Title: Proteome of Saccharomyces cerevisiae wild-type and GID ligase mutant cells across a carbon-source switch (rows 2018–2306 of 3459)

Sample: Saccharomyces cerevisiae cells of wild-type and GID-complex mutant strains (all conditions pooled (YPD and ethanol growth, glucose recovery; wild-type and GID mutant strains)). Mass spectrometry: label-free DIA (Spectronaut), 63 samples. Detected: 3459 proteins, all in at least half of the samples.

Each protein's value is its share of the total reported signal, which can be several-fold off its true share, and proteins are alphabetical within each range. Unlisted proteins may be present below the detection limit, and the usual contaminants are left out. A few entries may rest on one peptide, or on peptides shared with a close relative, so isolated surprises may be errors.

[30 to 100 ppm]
ADD66, Proteasome assembly chaperone 2
AIM46, Altered inheritance of mitochondria protein 46, mitochondrial
AIM6, Altered inheritance of mitochondria protein 6
ALG5, Dolichyl-phosphate beta-glucosyltransferase
ALG8, Dolichyl pyrophosphate Glc1Man9GlcNAc2 alpha-1,3-glucosyltransferase
APS3, AP-3 complex subunit sigma
ATO3, Ammonia transport outward protein 3
BFR2, Protein BFR2
BRE1, E3 ubiquitin-protein ligase BRE1
BRE5, UBP3-associated protein BRE5
BUD23, 18S rRNA (guanine(1575)-N(7))-methyltransferase
BYE1, Transcription factor BYE1
CAB3, Coenzyme A biosynthesis protein 3
CAT5, 5-demethoxyubiquinone hydroxylase, mitochondrial
CCC1, Protein CCC1
CDC1, Cell division control protein 1
CDC11, Cell division control protein 11
CDC123, Translation initiation factor eIF2 assembly protein
CDC14, Tyrosine-protein phosphatase CDC14
CDC24, Cell division control protein 24
CDC36, General negative regulator of transcription subunit 2
CDC39, General negative regulator of transcription subunit 1
CDC53, Cell division control protein 53
CDC73, Cell division control protein 73
CEX1, Cytoplasmic export protein 1
CGI121, EKC/KEOPS complex subunit CGI121
CMC4, Cx9C motif-containing protein 4, mitochondrial
CNS1, Hsp70/Hsp90 co-chaperone CNS1
COG8, Conserved oligomeric Golgi complex subunit 8
COQ2, 4-hydroxybenzoate polyprenyltransferase, mitochondrial
COQ3, Ubiquinone biosynthesis O-methyltransferase, mitochondrial
COQ9, Ubiquinone biosynthesis protein COQ9, mitochondrial
CSG2, Mannosyl phosphorylinositol ceramide synthase regulatory protein CSG2
CTP1, Tricarboxylate transport protein
CUE1, Coupling of ubiquitin conjugation to ER degradation protein 1
CYC8, General transcriptional corepressor CYC8
DBP1, ATP-dependent RNA helicase DBP1
DFG5, Mannan endo-1,6-alpha-mannosidase DFG5
DIC1, Mitochondrial dicarboxylate transporter
ECM21, Protein ECM21
ECM27, Protein ECM27
ECM4, Glutathione S-transferase omega-like 2
EDC3, Enhancer of mRNA-decapping protein 3
ELP4, Elongator complex protein 4
EMC10, Endoplasmic reticulum membrane protein complex subunit 10
ENT1, Epsin-1
ERG8, Phosphomevalonate kinase
ESF1, Pre-rRNA-processing protein ESF1
ESF2, Pre-rRNA-processing protein ESF2
ESL2, EST/SMG-like protein 2
FAT1, Very long-chain fatty acid transport protein
FMP27, Protein FMP27, mitochondrial
FSH3, Family of serine hydrolases 3
FTR1, Plasma membrane iron permease
FUN14, Protein FUN14
GAL11, Mediator of RNA polymerase II transcription subunit 15
GCR2, Glycolytic genes transcriptional activator GCR2
GIP4, GLC7-interacting protein 4
GON7, EKC/KEOPS complex subunit GON7
GRX7, Monothiol glutaredoxin-7
GSH1, Glutamate--cysteine ligase
GTS1, Protein GTS1
HAL5, Serine/threonine-protein kinase HAL5
HCA4, ATP-dependent RNA helicase HCA4
HEM12, Uroporphyrinogen decarboxylase
HIS2, Histidinol-phosphatase
HIS6, 1-(5-phosphoribosyl)-5-[(5-phosphoribosylamino)methylideneamino] imidazole-4-carboxamide isomerase
HMG1, 3-hydroxy-3-methylglutaryl-coenzyme A reductase 1
HSM3, DNA mismatch repair protein HSM3
HTL1, High temperature lethal protein 1
HXT2, High-affinity glucose transporter HXT2
IGO1, mRNA stability protein IGO1
IMG2, Large ribosomal subunit protein mL49
INP53, Polyphosphatidylinositol phosphatase INP53
KIC1, Serine/threonine-protein kinase KIC1
KTI12, Protein KTI12
KTR6, Mannosyltransferase KTR6
LDO45, Lipid droplet organization protein LDO45
LOA1, Lysophosphatidic acid:oleoyl-CoA acyltransferase 1
MAK16, Protein MAK16
MCM2, DNA replication licensing factor MCM2
MCY1, Putative mitochondrial cysteine synthase
MDM35, Mitochondrial distribution and morphology protein 35
MET10, Sulfite reductase [NADPH] flavoprotein component
MGR1, Mitochondrial inner membrane i-AAA protease supercomplex subunit MGR1
MGR3, Mitochondrial inner membrane i-AAA protease supercomplex subunit MGR3
MPC1, Mitochondrial pyruvate carrier 1
MPD1, Protein disulfide-isomerase MPD1
MRN1, RNA-binding protein MRN1
MRP20, Large ribosomal subunit protein uL23m
MRP49, Large ribosomal subunit protein mL61
MRPL1, Large ribosomal subunit protein uL1m
MRPL15, Large ribosomal subunit protein mL57
MRPL51, Large ribosomal subunit protein mL43
MRPL6, Large ribosomal subunit protein uL6m
MRPL8, Large ribosomal subunit protein bL17m
MRS6, Rab proteins geranylgeranyltransferase component A
MRX9, MIOREX complex component 9
MTC3, Maintenance of telomere capping protein 3, mitochondrial
MYO3, Myosin-3
NAM7, ATP-dependent helicase NAM7
NAM9, Small ribosomal subunit protein uS4m
NAN1, NET1-associated nuclear protein 1
NOC3, Nucleolar complex-associated protein 3
NOT3, General negative regulator of transcription subunit 3
NSG1, Protein NSG1
NUP100, Nucleoporin NUP100/NSP100
NUS1, Dehydrodolichyl diphosphate synthase complex subunit NUS1
OST5, Dolichyl-diphosphooligosaccharide--protein glycosyltransferase subunit OST5
PAM18, Mitochondrial import inner membrane translocase subunit TIM14
PDS5, Sister chromatid cohesion protein PDS5
PEP1, Vacuolar protein sorting/targeting protein VPS10
PEP5, E3 ubiquitin-protein ligase PEP5
PEX14, Peroxisomal membrane protein PEX14
PEX25, Peroxisomal membrane protein PEX25
PGC1, Phosphatidylglycerol phospholipase C
PHO90, Low-affinity phosphate transporter PHO90
PHO91, Low-affinity phosphate transporter PHO91
PIS1, CDP-diacylglycerol--inositol 3-phosphatidyltransferase
PRP19, Pre-mRNA-processing factor 19
PUS1, tRNA pseudouridine synthase 1
PWP2, Periodic tryptophan protein 2
RAD27, Flap endonuclease 1
RBG2, Ribosome-interacting GTPase 2
REX3, RNA exonuclease 3
REX4, RNA exonuclease 4
RIM11, Serine/threonine-protein kinase RIM11/MSD1
RIO1, Serine/threonine-protein kinase RIO1
RMD1, Sporulation protein RMD1
RNT1, Ribonuclease 3
RPA14, DNA-directed RNA polymerase I subunit RPA14
RPC82, DNA-directed RNA polymerase III subunit RPC3
RPO31, DNA-directed RNA polymerase III subunit RPC1
RTT103, Regulator of Ty1 transposition protein 103
RUB1, NEDD8-like protein RUB1
SCH9, Serine/threonine-protein kinase SCH9
SDA1, Protein SDA1
SEC10, Exocyst complex component SEC10
SED4, Putative guanine nucleotide-exchange factor SED4
SEG1, Eisosome protein SEG1
SFB2, SED5-binding protein 2
SFT1, Protein transport protein SFT1
SHQ1, Protein SHQ1
SIA1, Protein SIA1
SIS2, Phosphopantothenoylcysteine decarboxylase subunit SIS2
SLM4, Protein SLM4
SMB1, Small nuclear ribonucleoprotein-associated protein B
SMD2, Small nuclear ribonucleoprotein Sm D2
SMF3, Iron transporter SMF3
SMM1, tRNA-dihydrouridine(20) synthase [NAD(P)+]
SNQ2, Protein SNQ2
SOF1, Protein SOF1
SPE2, S-adenosylmethionine decarboxylase proenzyme
SRP54, Signal recognition particle subunit SRP54
SSF2, Ribosome biogenesis protein SSF2
STE20, Serine/threonine-protein kinase STE20
STT4, Phosphatidylinositol 4-kinase STT4
STU1, Protein STU1
SUA5, Threonylcarbamoyl-AMP synthase
TAH18, NADPH-dependent diflavin oxidoreductase 1
TBF1, Protein TBF1
TCD2, tRNA threonylcarbamoyladenosine dehydratase 2
TGL1, Sterol esterase TGL1
TIM18, Mitochondrial import inner membrane translocase subunit TIM18
TIP41, Type 2A phosphatase activator TIP41
TLG2, t-SNARE affecting a late Golgi compartment protein 2
TOP1, DNA topoisomerase 1
TOP2, DNA topoisomerase 2
TPK1, cAMP-dependent protein kinase type 1
TPS3, Trehalose synthase complex regulatory subunit TPS3
TRL1, tRNA ligase
TRM3, tRNA (guanosine(18)-2'-O)-methyltransferase
TRM44, tRNA (uracil-O(2)-)-methyltransferase
TRP1, N-(5'-phosphoribosyl)anthranilate isomerase
TRR2, Thioredoxin reductase 2, mitochondrial
TYR1, Prephenate dehydrogenase [NADP(+)]
UBC9, SUMO-conjugating enzyme UBC9
UBP15, Ubiquitin carboxyl-terminal hydrolase 15
UTP10, U3 small nucleolar RNA-associated protein 10
UTP13, U3 small nucleolar RNA-associated protein 13
UTP14, U3 small nucleolar RNA-associated protein 14
UTP22, U3 small nucleolar RNA-associated protein 22
UTP30, Ribosome biogenesis protein UTP30
UTR1, NAD(+) kinase
VAN1, Mannan polymerase I complex VAN1 subunit
VPS68, Vacuolar protein sorting-associated protein 68
WTM2, Transcriptional modulator WTM2
YDR391C, Uncharacterized protein YDR391C
YER152C, Uncharacterized protein YER152C
YFR018C, Uncharacterized protein YFR018C
YGR126W, Uncharacterized protein YGR126W
YHI9, Uncharacterized isomerase YHI9
YHR045W, Putative uncharacterized protein YHR045W
YJL133C-A, Uncharacterized protein YJL133C-A
YLH47, LETM1 domain-containing protein YLH47, mitochondrial
YLR287C, Uncharacterized protein YLR287C
YMR209C, Uncharacterized protein YMR209C
YNL011C, Uncharacterized protein YNL011C
YPS1, Aspartic proteinase 3
YVH1, Tyrosine-protein phosphatase YVH1
ZNG1, Zinc-regulated GTPase metalloprotein activator 1

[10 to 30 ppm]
ALE1, Lysophospholipid acyltransferase
APD1, Actin patches distal protein 1
AQR1, Probable transporter AQR1
ARP4, Actin-related protein 4
BET4, Geranylgeranyl transferase type-2 subunit alpha
BIM1, Protein BIM1
BOI2, BEM1-interacting protein 2
BUD27, Bud site selection protein 27
CAB1, Pantothenate kinase CAB1
CBF1, Centromere-binding protein 1
CHD1, Chromo domain-containing protein 1
CKS1, Cyclin-dependent kinases regulatory subunit
DBP7, ATP-dependent RNA helicase DBP7
DUS3, tRNA-dihydrouridine(47) synthase [NAD(P)(+)]
DUS4, tRNA-dihydrouridine(20a/20b) synthase [NAD(P)+]
EMC4, ER membrane protein complex subunit 4
EMP46, Protein EMP46
ESC1, Silent chromatin protein ESC1
FMP40, Protein adenylyltransferase SelO, mitochondrial
FSH2, Family of serine hydrolases 2
GAA1, GPI transamidase component GAA1
GCG1, Glutathione-specific gamma-glutamylcyclotransferase
GID8, GID complex subunit 8
GLE2, mRNA export factor GLE2
HAT2, Histone acetyltransferase type B subunit 2
HER1, HMG2-induced ER-remodeling protein 1
HRB1, Serine/arginine (SR)-type shuttling mRNA binding protein HRB1
IES2, Ino eighty subunit 2
JIP5, WD repeat-containing protein JIP5
JSN1, Protein JSN1
KRE5, Killer toxin-resistance protein 5
LPX1, Peroxisomal membrane protein LPX1
MAM3, Protein MAM3
MDR1, GTPase-activating protein GYP2
MEX67, mRNA export factor MEX67
MRPL11, Large ribosomal subunit protein uL10m
MRPL24, Large ribosomal subunit protein bL28m
MSD1, Aspartate--tRNA ligase, mitochondrial
MUP1, High-affinity methionine permease
NSA1, Ribosome biogenesis protein NSA1
NUP157, Nucleoporin NUP157
NUP53, Nucleoporin NUP53
OXR1, Oxidation resistance protein 1
PAM1, Protein PAM1
PAN3, PAN2-PAN3 deadenylation complex subunit PAN3
POF1, Nicotinamide mononucleotide adenylyltransferase
PRP28, Pre-mRNA-splicing ATP-dependent RNA helicase PRP28
RAS1, Ras-like protein 1
RAT1, 5'-3' exoribonuclease 2
REI1, Cytoplasmic 60S subunit biogenesis factor REI1
RPC34, DNA-directed RNA polymerase III subunit RPC6
RRP7, Ribosomal RNA-processing protein 7
RUD3, GRIP domain-containing protein RUD3
SAS10, Something about silencing protein 10
SEC1, Protein transport protein SEC1
SIR2, NAD-dependent histone deacetylase SIR2
SLS1, Sigma-like sequence protein 1, mitochondrial
SNA2, Protein SNA2
SPC2, Signal peptidase complex subunit 2
SPC3, Signal peptidase complex subunit 3
SPT4, Transcription elongation factor SPT4
SRX1, Sulfiredoxin
SSU1, Sulfite efflux pump SSU1
STB3, Protein STB3
SWA2, Auxilin-like clathrin uncoating factor SWA2
TAH1, TPR repeat-containing protein associated with Hsp90
TAO3, Cell morphogenesis protein PAG1
TDA2, Topoisomerase I damage affected protein 2
TFA1, Transcription initiation factor IIE subunit alpha
TOR1, Serine/threonine-protein kinase TOR1
TYW1, S-adenosyl-L-methionine-dependent tRNA 4-demethylwyosine synthase
UBR1, E3 ubiquitin-protein ligase UBR1
UBX2, UBX domain-containing protein 2
UFE1, Syntaxin UFE1
URB1, Nucleolar pre-ribosomal-associated protein 1
USO1, Intracellular protein transport protein USO1
UTP9, U3 small nucleolar RNA-associated protein 9
VMA16, V-type proton ATPase subunit c''
VPS13, Intermembrane lipid transfer protein VPS13
VPS54, Vacuolar protein sorting-associated protein 54
YAK1, Dual specificity protein kinase YAK1
YER079W, Uncharacterized protein YER079W
YGL108C, Uncharacterized protein YGL108C
YGR111W, Uncharacterized protein YGR111W
YKL133C, Protein MRG3-like
YPL067C, Uncharacterized protein YPL067C
YPT10, GTP-binding protein YPT10
YTA12, Mitochondrial inner membrane m-AAA protease component YTA12